== Arabidopsis thaliana SNAP33, SNAP25 homologous protein SNAP33 ==

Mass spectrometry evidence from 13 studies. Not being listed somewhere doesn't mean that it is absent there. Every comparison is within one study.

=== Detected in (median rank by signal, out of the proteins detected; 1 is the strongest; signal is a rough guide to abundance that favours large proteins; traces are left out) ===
* whole plant [no. 2100 of 8400 (2 studies, 1400 to 2700)]
* leaf [no. 1600 of 3700 (1 study)]
* leaf epidermis [no. 2500 of 3700 (1 study)]
* seedling [no. 3000 of 5400 (4 studies, 1100 to 3900)]

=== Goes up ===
* ciaf1-1 mutant vs wild type Col-0, in leaves of mature rosette of Arabidopsis thaliana: 1.3-fold (n=2)
* pNHP1 line vs wild type, in leaves of 28-day-old Arabidopsis thaliana plants: quantified only in pNHP1 (n=3)
* pNHP2 line vs wild type, in leaves of 28-day-old Arabidopsis thaliana plants: quantified only in pNHP2 (n=3)
* nitrogen starvation vs control with nitrogen, in Arabidopsis thaliana Col-0 plants: 1.8-fold (n=4)
* nitrogen starvation vs control with nitrogen, in atg7 knockout, in Arabidopsis thaliana plants: 2.4-fold (n=4)
* nitrogen starvation vs control with nitrogen, in atg8 nine-gene mutant, in Arabidopsis thaliana plants: 2.1-fold (n=4)

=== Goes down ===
* gnat7 knockout vs wild type, in rosette leaves of 7-week-old Arabidopsis thaliana Col-0 plants grown in short days: 1.8-fold (n=4)
* 72 h white light vs 0 h (etiolated), in whole seedlings of Arabidopsis thaliana Col-0 grown 3 days in the dark: 2.6-fold (n=3)
* snap33-1 mutant vs wild type, in 12-day-old Arabidopsis thaliana seedlings: 2.2-fold (n=3)

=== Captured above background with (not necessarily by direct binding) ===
* TurboID-ROP6 pull-down vs TurboID-YFP alone, both mock-treated, in streptavidin pull-downs from 7-day-old Arabidopsis thaliana seedlings expressing TurboID-Venus-ROP6 vs streptavidin pull-downs from 7-day-old Arabidopsis thaliana seedlings expressing TurboID-YFP: quantified only in ROP6 mock (n=3)